**Drosophila melanogaster Dmel\CG10208, RE64534p**

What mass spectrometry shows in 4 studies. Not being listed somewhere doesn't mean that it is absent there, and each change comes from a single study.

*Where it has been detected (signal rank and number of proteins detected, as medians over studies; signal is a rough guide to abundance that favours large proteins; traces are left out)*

* testis  no. 3300 of 5700 (1 study)
* head  no. 4000 of 6200 (2 studies, 3400 to 4600)

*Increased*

* Lsp2 knockdown vs control [Drosophila melanogaster prepupae]: 4.1× (n=6)

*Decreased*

* Lsp2 RNAi vs lacZ RNAi control [adult female Drosophila melanogaster at day 4]: 1.8× (n=6)